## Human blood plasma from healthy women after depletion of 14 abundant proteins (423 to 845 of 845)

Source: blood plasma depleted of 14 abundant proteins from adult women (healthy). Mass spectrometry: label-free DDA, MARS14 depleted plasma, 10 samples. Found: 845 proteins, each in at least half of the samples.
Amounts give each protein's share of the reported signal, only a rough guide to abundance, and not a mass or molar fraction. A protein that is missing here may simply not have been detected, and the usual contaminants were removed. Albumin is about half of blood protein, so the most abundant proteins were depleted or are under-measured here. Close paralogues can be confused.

| rank | gene | protein id | abundance (ppm) |
| --- | --- | --- | --- |
| 423 | PGLS | O95336 | 21 |
| 424 | PROCR | Q9UNN8 | 21 |
| 425 | TXNL1 | O43396 | 20 |
| 426 | CACNA2D1 | P54289 | 20 |
| 427 | DMTN | Q08495 | 20 |
| 428 | OAF | Q86UD1 | 20 |
| 429 | FKBP1A | P62942 | 20 |
| 430 | NHERF1 | O14745 | 20 |
| 431 | EIF4H | Q15056 | 20 |
| 432 | MINPP1 | Q9UNW1 | 19 |
| 433 | CNTN1 | Q12860 | 19 |
| 434 | ARHGAP18 | Q8N392 | 19 |
| 435 | PACSIN2 | Q9UNF0 | 19 |
| 436 | UBE2V1 | Q13404 | 18 |
| 437 | PYGL | P06737 | 18 |
| 438 | PDCD6IP | Q8WUM4 | 18 |
| 439 | WIPF1 | O43516 | 18 |
| 440 | TPM1 | P09493 | 18 |
| 441 | CBR1 | P16152 | 18 |
| 442 | GNPTG | Q9UJJ9 | 18 |
| 443 | ATP5F1B | P06576 | 18 |
| 444 | TBCA | O75347 | 18 |
| 445 | EEF1A1 | P68104 | 18 |
| 446 | ALCAM | Q13740 | 18 |
| 447 | MAN2A1 | Q16706 | 18 |
| 448 | RANBP1 | P43487 | 17 |
| 449 | STIP1 | P31948 | 17 |
| 450 | CCT2 | P78371 | 17 |
| 451 | ENO2 | P09104 | 17 |
| 452 | TPM2 | P07951 | 17 |
| 453 | COL18A1 | P39060 | 17 |
| 454 | SEPTIN7 | Q16181 | 17 |
| 455 | LCP2 | Q13094 | 16 |
| 456 | PSMB1 | P20618 | 16 |
| 457 | ITGB1 | P05556 | 16 |
| 458 | NENF | Q9UMX5 | 16 |
| 459 | ADAMTS13 | Q76LX8 | 15 |
| 460 | CTTN | Q14247 | 15 |
| 461 | CUTA | O60888 | 15 |
| 462 | COTL1 | Q14019 | 15 |
| 463 | APOM | O95445 | 15 |
| 464 | APMAP | Q9HDC9 | 15 |
| 465 | ROBO4 | Q8WZ75 | 15 |
| 466 | PDIA5 | Q14554 | 15 |
| 467 | GMPR | P36959 | 14 |
| 468 | ICOSLG | O75144 | 14 |
| 469 | UGP2 | Q16851 | 14 |
| 470 | CSF1R | P07333 | 14 |
| 471 | PITPNB | P48739 | 14 |
| 472 | PRKAR1A | P10644 | 14 |
| 473 | FDPS | P14324 | 14 |
| 474 | ANXA2 | P07355 | 14 |
| 475 | FLT4 | P35916 | 14 |
| 476 | IGFBP7 | Q16270 | 13 |
| 477 | CDC37 | Q16543 | 13 |
| 478 | ACP1 | P24666 | 13 |
| 479 | UBE2M | P61081 | 13 |
| 480 | VNN1 | O95497 | 13 |
| 481 | HBG1 | P69891 | 13 |
| 482 | IQGAP2 | Q13576 | 13 |
| 483 | PDLIM5 | Q96HC4 | 12 |
| 484 | ETF1 | P62495 | 12 |
| 485 | DSTN | P60981 | 12 |
| 486 | TUBB1 | Q9H4B7 | 12 |
| 487 | WAS | P42768 | 12 |
| 488 | FYB1 | O15117 | 12 |
| 489 | RNASE4 | P34096 | 12 |
| 490 | EIF4A1 | P60842 | 12 |
| 491 | QDPR | P09417 | 12 |
| 492 | NPEPPS | P55786 | 12 |
| 493 | ATIC | P31939 | 12 |
| 494 | PYGB | P11216 | 11 |
| 495 | BLVRA | P53004 | 11 |
| 496 | NEO1 | Q92859 | 11 |
| 497 | TWF2 | Q6IBS0 | 11 |
| 498 | GLOD4 | Q9HC38 | 11 |
| 499 | STK24 | Q9Y6E0 | 11 |
| 500 | APP | P05067 | 11 |
| 501 | CAPZA2 | P47755 | 11 |
| 502 | IGKV1-12 | A0A0C4DH73 | 11 |
| 503 | DPYSL2 | Q16555 | 11 |
| 504 | PAK2 | Q13177 | 11 |
| 505 | INHBC | P55103 | 11 |
| 506 | MEGF8 | Q7Z7M0 | 11 |
| 507 | RNASE1 | P07998 | 11 |
| 508 | CCL14 | Q16627 | 11 |
| 509 | IGHV1-18 | A0A0C4DH31 | 11 |
| 510 | SEPTIN6 | Q14141 | 11 |
| 511 | PSTPIP2 | Q9H939 | 11 |
| 512 | SLC3A2 | P08195 | 11 |
| 513 | CTSA | P10619 | 11 |
| 514 | MESD | Q14696 | 10 |
| 515 | DKK3 | Q9UBP4 | 10 |
| 516 | CACYBP | Q9HB71 | 10 |
| 517 | SERPINE2 | P07093 | 10 |
| 518 | IGLV1-40 | P01703 | 10 |
| 519 | MMP2 | P08253 | 10 |
| 520 | FUCA2 | Q9BTY2 | 10 |
| 521 | OLA1 | Q9NTK5 | 10 |
| 522 | ALDOC | P09972 | 10 |
| 523 | DSP | P15924 | 9.9 |
| 524 | SKAP2 | O75563 | 9.9 |
| 525 | WBP2 | Q969T9 | 9.8 |
| 526 | H6PD | O95479 | 9.8 |
| 527 | MASP1 | P48740 | 9.8 |
| 528 | PTPRF | P10586 | 9.7 |
| 529 | TIMP2 | P16035 | 9.6 |
| 530 | PSAP | P07602 | 9.6 |
| 531 | CAND1 | Q86VP6 | 9.4 |
| 532 | CHI3L1 | P36222 | 9.4 |
| 533 | LYPLA1 | O75608 | 9.3 |
| 534 | ANXA7 | P20073 | 9.2 |
| 535 | POSTN | Q15063 | 9.2 |
| 536 | ISOC1 | Q96CN7 | 9.2 |
| 537 | PLA2G7 | Q13093 | 9.1 |
| 538 | GMFG | O60234 | 9 |
| 539 | IGHV3-72 | A0A0B4J1Y9 | 9 |
| 540 | PSMA1 | P25786 | 9 |
| 541 | AXL | P30530 | 8.9 |
| 542 | ADGRG6 | Q86SQ4 | 8.9 |
| 543 | CNDP2 | Q96KP4 | 8.9 |
| 544 | ADAMTSL2 | Q86TH1 | 8.8 |
| 545 | FABP5 | Q01469 | 8.8 |
| 546 | EIF3J | O75822 | 8.8 |
| 547 | HK1 | P19367 | 8.7 |
| 548 | HPSE | Q9Y251 | 8.6 |
| 549 | GPX4 | P36969 | 8.4 |
| 550 | SERPINB9 | P50453 | 8.4 |
| 551 | XPNPEP1 | Q9NQW7 | 8.4 |
| 552 | PSMA7 | O14818 | 8.3 |
| 553 | IGHV4-28 | A0A0C4DH34 | 8.3 |
| 554 | PSMA4 | P25789 | 8.3 |
| 555 | DBNL | Q9UJU6 | 8.2 |
| 556 | HLA-B | P01889 | 8.2 |
| 557 | FAP | Q12884 | 8.2 |
| 558 | GRAP2 | O75791 | 8.1 |
| 559 | RASA3 | Q14644 | 8.1 |
| 560 | CTSS | P25774 | 8 |
| 561 | RTN4RL2 | Q86UN3 | 8 |
| 562 | IGF2R | P11717 | 8 |
| 563 | ARRB1 | P49407 | 8 |
| 564 | BLMH | Q13867 | 7.8 |
| 565 | HMGB1 | P09429 | 7.8 |
| 566 | AP1B1 | Q10567 | 7.7 |
| 567 | EIF2S3 | P41091 | 7.7 |
| 568 | CORO1B | Q9BR76 | 7.7 |
| 569 | LAP3 | P28838 | 7.6 |
| 570 | PCMT1 | P22061 | 7.6 |
| 571 | IGHV6-1 | A0A0B4J1U7 | 7.6 |
| 572 | GANAB | Q14697 | 7.5 |
| 573 | APOF | Q13790 | 7.4 |
| 574 | NAP1L4 | Q99733 | 7.4 |
| 575 | ERP44 | Q9BS26 | 7.4 |
| 576 | GOLM1 | Q8NBJ4 | 7.3 |
| 577 | CRLF3 | Q8IUI8 | 7.3 |
| 578 | IST1 | P53990 | 7.3 |
| 579 | CHGA | P10645 | 7.2 |
| 580 | PDE5A | O76074 | 7.1 |
| 581 | GOT1 | P17174 | 7.1 |
| 582 | ABHD14B | Q96IU4 | 7.1 |
| 583 | PCSK9 | Q8NBP7 | 7.1 |
| 584 | KPNB1 | Q14974 | 7 |
| 585 | STX11 | O75558 | 7 |
| 586 | SNAP23 | O00161 | 6.9 |
| 587 | DAG1 | Q14118 | 6.9 |
| 588 | FUCA1 | P04066 | 6.9 |
| 589 | HNRNPD | Q14103 | 6.9 |
| 590 | DAPP1 | Q9UN19 | 6.8 |
| 591 | ANG | P03950 | 6.8 |
| 592 | PTPRS | Q13332 | 6.6 |
| 593 | KNG1 | P01042 | 6.5 |
| 594 | PDCD10 | Q9BUL8 | 6.4 |
| 595 | ITGB3 | P05106 | 6.4 |
| 596 | CTSZ | Q9UBR2 | 6.4 |
| 597 | AMY1A | P04745 | 6.4 |
| 598 | CLTC | Q00610 | 6.3 |
| 599 | SNX2 | O60749 | 6.3 |
| 600 | ANXA6 | P08133 | 6.3 |
| 601 | TPT1 | P13693 | 6.2 |
| 602 | PABPC1 | P11940 | 6.2 |
| 603 | FKBP2 | P26885 | 6.2 |
| 604 | PCBP1 | Q15365 | 6.2 |
| 605 | RAB5C | P51148 | 6.2 |
| 606 | IGKV1-17 | P01599 | 6.1 |
| 607 | NPC2 | P61916 | 6.1 |
| 608 | CADM1 | Q9BY67 | 5.9 |
| 609 | TFG | Q92734 | 5.9 |
| 610 | NOTCH2 | Q04721 | 5.8 |
| 611 | GFUS | Q13630 | 5.8 |
| 612 | HPCAL1 | P37235 | 5.8 |
| 613 | EXTL2 | Q9UBQ6 | 5.7 |
| 614 | LAMB1 | P07942 | 5.7 |
| 615 | SOD2 | P04179 | 5.7 |
| 616 | CLSTN1 | O94985 | 5.6 |
| 617 | YWHAQ | P27348 | 5.6 |
| 618 | OIT3 | Q8WWZ8 | 5.6 |
| 619 | MOB1B | Q7L9L4 | 5.6 |
| 620 | ANXA4 | P09525 | 5.6 |
| 621 | TXNRD1 | Q16881 | 5.5 |
| 622 | OSTF1 | Q92882 | 5.4 |
| 623 | CDH2 | P19022 | 5.4 |
| 624 | MSLN | Q13421 | 5.3 |
| 625 | UBE2K | P61086 | 5.3 |
| 626 | HCLS1 | P14317 | 5.3 |
| 627 | SRC | P12931 | 5.2 |
| 628 | IGHV1-3 | A0A0C4DH29 | 5.2 |
| 629 | EIF4E | P06730 | 5.1 |
| 630 | MRC1 | P22897 | 5.1 |
| 631 | PPP2R1A | P30153 | 5.1 |
| 632 | CASP3 | P42574 | 5.1 |
| 633 | NUDT5 | Q9UKK9 | 5 |
| 634 | CSTB | P04080 | 5 |
| 635 | CHMP4B | Q9H444 | 4.9 |
| 636 | RAB11B | Q15907 | 4.9 |
| 637 | VAT1 | Q99536 | 4.9 |
| 638 | SVEP1 | Q4LDE5 | 4.9 |
| 639 | CALU | O43852 | 4.9 |
| 640 | IGHV1-2 | P23083 | 4.8 |
| 641 | IGHV3-73 | A0A0B4J1V6 | 4.8 |
| 642 | COL6A1 | P12109 | 4.8 |
| 643 | PDGFRB | P09619 | 4.7 |
| 644 | IGFBP1 | P08833 | 4.7 |
| 645 | BST1 | Q10588 | 4.7 |
| 646 | PPP1CA | P62136 | 4.6 |
| 647 | NACA | E9PAV3 | 4.5 |
| 648 | NCAM2 | O15394 | 4.5 |
| 649 | PIN1 | Q13526 | 4.5 |
| 650 | MDH2 | P40926 | 4.5 |
| 651 | PDAP1 | Q13442 | 4.5 |
| 652 | GPX1 | P07203 | 4.5 |
| 653 | KIAA0513 | O60268 | 4.4 |
| 654 | ITIH4 | Q14624 | 4.4 |
| 655 | STRAP | Q9Y3F4 | 4.4 |
| 656 | DIAPH1 | O60610 | 4.4 |
| 657 | PLXNB1 | O43157 | 4.3 |
| 658 | STXBP2 | Q15833 | 4.3 |
| 659 | OTUB1 | Q96FW1 | 4.3 |
| 660 | RAB2A | P61019 | 4.3 |
| 661 | FKBP3 | Q00688 | 4.2 |
| 662 | IGHV1-46 | P01743 | 4.2 |
| 663 | CTSB | P07858 | 4.2 |
| 664 | ERAP2 | Q6P179 | 4.2 |
| 665 | VIM | P08670 | 4.1 |
| 666 | PTPRM | P28827 | 4.1 |
| 667 | AARS1 | P49588 | 4.1 |
| 668 | AKR7A2 | O43488 | 4.1 |
| 669 | MAPK14 | Q16539 | 4.1 |
| 670 | IGFBP5 | P24593 | 4 |
| 671 | UBE2V2 | Q15819 | 4 |
| 672 | CDH6 | P55285 | 4 |
| 673 | MPP1 | Q00013 | 4 |
| 674 | ATP6V1A | P38606 | 3.9 |
| 675 | CA13 | Q8N1Q1 | 3.9 |
| 676 | PPP1R7 | Q15435 | 3.9 |
| 677 | AHNAK | Q09666 | 3.8 |
| 678 | IGLV1-51 | P01701 | 3.8 |
| 679 | LMAN2 | Q12907 | 3.8 |
| 680 | GRHPR | Q9UBQ7 | 3.7 |
| 681 | ADAMDEC1 | O15204 | 3.7 |
| 682 | RAB21 | Q9UL25 | 3.6 |
| 683 | PSMB4 | P28070 | 3.5 |
| 684 | COL1A1 | P02452 | 3.5 |
| 685 | UCHL3 | P15374 | 3.5 |
| 686 | CES1 | P23141 | 3.5 |
| 687 | ART3 | Q13508 | 3.4 |
| 688 | CNPY3 | Q9BT09 | 3.4 |
| 689 | AHCYL2 | Q96HN2 | 3.4 |
| 690 | CKM | P06732 | 3.4 |
| 691 | PSMB8 | P28062 | 3.4 |
| 692 | PEBP4 | Q96S96 | 3.3 |
| 693 | TAOK3 | Q9H2K8 | 3.3 |
| 694 | AKR1A1 | P14550 | 3.3 |
| 695 | EML2 | O95834 | 3.3 |
| 696 | SERPINE1 | P05121 | 3.2 |
| 697 | MYOC | Q99972 | 3.2 |
| 698 | IGKV2D-29 | A0A075B6S2 | 3.2 |
| 699 | SH3BGRL2 | Q9UJC5 | 3.2 |
| 700 | GLRX3 | O76003 | 3.2 |
| 701 | CAMK1 | Q14012 | 3.1 |
| 702 | MGAT1 | P26572 | 3.1 |
| 703 | MMP9 | P14780 | 3.1 |
| 704 | ADISSP | Q9GZN8 | 3.1 |
| 705 | LAMC1 | P11047 | 3.1 |
| 706 | HEBP2 | Q9Y5Z4 | 3 |
| 707 | TUBB4B | P68371 | 3 |
| 708 | NCK2 | O43639 | 3 |
| 709 | ADA2 | Q9NZK5 | 3 |
| 710 | NHLRC2 | Q8NBF2 | 2.9 |
| 711 | DPP3 | Q9NY33 | 2.9 |
| 712 | ARF5 | P84085 | 2.9 |
| 713 | PCDH12 | Q9NPG4 | 2.9 |
| 714 | SERPINA11 | Q86U17 | 2.9 |
| 715 | ACTN1 | P12814 | 2.9 |
| 716 | CYRIB | Q9NUQ9 | 2.9 |
| 717 | TCP1 | P17987 | 2.9 |
| 718 | CNTN3 | Q9P232 | 2.9 |
| 719 | CSPG4 | Q6UVK1 | 2.8 |
| 720 | AOC3 | Q16853 | 2.8 |
| 721 | ENTPD5 | O75356 | 2.8 |
| 722 | HNRNPC | P07910 | 2.8 |
| 723 | CTSH | P09668 | 2.8 |
| 724 | STK26 | Q9P289 | 2.8 |
| 725 | LGALS1 | P09382 | 2.7 |
| 726 | PRKCB | P05771 | 2.7 |
| 727 | TFPI | P10646 | 2.7 |
| 728 | SULT1A1 | P50225 | 2.6 |
| 729 | SELP | P16109 | 2.6 |
| 730 | HNRNPK | P61978 | 2.6 |
| 731 | SLC38A10 | Q9HBR0 | 2.6 |
| 732 | PFKP | Q01813 | 2.6 |
| 733 | HDGF | P51858 | 2.6 |
| 734 | AHCY | P23526 | 2.5 |
| 735 | BASP1 | P80723 | 2.5 |
| 736 | TPD52 | P55327 | 2.5 |
| 737 | PIGR | P01833 | 2.5 |
| 738 | CTSC | P53634 | 2.5 |
| 739 | NT5C3A | Q9H0P0 | 2.5 |
| 740 | PDCD1LG2 | Q9BQ51 | 2.4 |
| 741 | DSC2 | Q02487 | 2.4 |
| 742 | CILP | O75339 | 2.3 |
| 743 | MNDA | P41218 | 2.2 |
| 744 | CNTN4 | Q8IWV2 | 2.1 |
| 745 | GNAI2 | P04899 | 2.1 |
| 746 | NRCAM | Q92823 | 2.1 |
| 747 | IGLL1 | P15814 | 2.1 |
| 748 | CDHR2 | Q9BYE9 | 2.1 |
| 749 | RGCC | Q9H4X1 | 2.1 |
| 750 | CD93 | Q9NPY3 | 2.1 |
| 751 | NRP2 | O60462 | 2.1 |
| 752 | SPTB | P11277 | 2 |
| 753 | PRKG1 | Q13976 | 2 |
| 754 | CR2 | P20023 | 1.9 |
| 755 | PTP4A1 | Q93096 | 1.9 |
| 756 | DDB1 | Q16531 | 1.9 |
| 757 | APPL2 | Q8NEU8 | 1.9 |
| 758 | DNM2 | P50570 | 1.8 |
| 759 | VSIG4 | Q9Y279 | 1.8 |
| 760 | SEPTIN9 | Q9UHD8 | 1.8 |
| 761 | PGLYRP1 | O75594 | 1.8 |
| 762 | PTPRB | P23467 | 1.7 |
| 763 | PLS3 | P13797 | 1.7 |
| 764 | LRRFIP2 | Q9Y608 | 1.7 |
| 765 | HMBS | P08397 | 1.7 |
| 766 | ENG | P17813 | 1.7 |
| 767 | ADSS2 | P30520 | 1.7 |
| 768 | PRUNE1 | Q86TP1 | 1.6 |
| 769 | PSMC2 | P35998 | 1.5 |
| 770 | GLO1 | Q04760 | 1.5 |
| 771 | RAB6A | P20340 | 1.5 |
| 772 | DDAH2 | O95865 | 1.5 |
| 773 | RELN | P78509 | 1.5 |
| 774 | ALOX12 | P18054 | 1.5 |
| 775 | WARS1 | P23381 | 1.5 |
| 776 | PRCP | P42785 | 1.4 |
| 777 | FH | P07954 | 1.4 |
| 778 | IGHV3-64 | A0A075B6Q5 | 1.4 |
| 779 | DDTL | A6NHG4 | 1.4 |
| 780 | C1QA | P02745 | 1.4 |
| 781 | PRDX4 | Q13162 | 1.3 |
| 782 | TKFC | Q3LXA3 | 1.3 |
| 783 | PA2G4 | Q9UQ80 | 1.3 |
| 784 | ANXA11 | P50995 | 1.2 |
| 785 | HEG1 | Q9ULI3 | 1.2 |
| 786 | LSM3 | P62310 | 1.2 |
| 787 | TUBA1B | P68363 | 1.1 |
| 788 | UGGT1 | Q9NYU2 | 1.1 |
| 789 | EGFR | P00533 | 1 |
| 790 | PF4V1 | P10720 | 0.99 |
| 791 | VPS35 | Q96QK1 | 0.99 |
| 792 | RGS18 | Q9NS28 | 0.98 |
| 793 | PFDN6 | O15212 | 0.98 |
| 794 | IGF1 | P05019 | 0.97 |
| 795 | EEF1B2 | P24534 | 0.97 |
| 796 | RAP1GDS1 | P52306 | 0.95 |
| 797 | SEPTIN5 | Q99719 | 0.94 |
| 798 | ITGA2B | P08514 | 0.93 |
| 799 | ACLY | P53396 | 0.93 |
| 800 | NUCB1 | Q02818 | 0.91 |
| 801 | RAB4B | P61018 | 0.91 |
| 802 | TUBA4A | P68366 | 0.91 |
| 803 | GALNT2 | Q10471 | 0.9 |
| 804 | ADAMTSL4 | Q6UY14 | 0.84 |
| 805 | TBC1D23 | Q9NUY8 | 0.82 |
| 806 | LILRA3 | Q8N6C8 | 0.81 |
| 807 | ANTXR1 | Q9H6X2 | 0.81 |
| 808 | RASGRP2 | Q7LDG7 | 0.8 |
| 809 | GSTM1 | P09488 | 0.79 |
| 810 | PPIL3 | Q9H2H8 | 0.77 |
| 811 | ACO1 | P21399 | 0.76 |
| 812 | EZR | P15311 | 0.75 |
| 813 | SSC5D | A1L4H1 | 0.7 |
| 814 | STOM | P27105 | 0.7 |
| 815 | NID2 | Q14112 | 0.69 |
| 816 | HEXB | P07686 | 0.69 |
| 817 | FAM20C | Q8IXL6 | 0.68 |
| 818 | COL3A1 | P02461 | 0.68 |
| 819 | SULT1A3 | P0DMM9 | 0.68 |
| 820 | SAA1 | P0DJI8 | 0.63 |
| 821 | IGHV1-69 | P01742 | 0.63 |
| 822 | TUBB | P07437 | 0.6 |
| 823 | DBN1 | Q16643 | 0.59 |
| 824 | EPHA1 | P21709 | 0.59 |
| 825 | PAM | P19021 | 0.57 |
| 826 | H2AC4 | P04908 | 0.54 |
| 827 | FGL1 | Q08830 | 0.54 |
| 828 | ROCK2 | O75116 | 0.53 |
| 829 | FAH | P16930 | 0.53 |
| 830 | PLXNB2 | O15031 | 0.46 |
| 831 | SYNCRIP | O60506 | 0.45 |
| 832 | GYG1 | P46976 | 0.44 |
| 833 | B2M | P61769 | 0.44 |
| 834 | RDX | P35241 | 0.44 |
| 835 | LTBP2 | Q14767 | 0.42 |
| 836 | PLCB2 | Q00722 | 0.35 |
| 837 | TARS1 | P26639 | 0.34 |
| 838 | SPTBN1 | Q01082 | 0.33 |
| 839 | CHMP2A | O43633 | 0.32 |
| 840 | BCAM | P50895 | 0.28 |
| 841 | FN3K | Q9H479 | 0.27 |
| 842 | ADD1 | P35611 | 0.26 |
| 843 | XRCC5 | P13010 | 0.24 |
| 844 | CCDC43 | Q96MW1 | 0.23 |
| 845 | OSMR | Q99650 | 0.14 |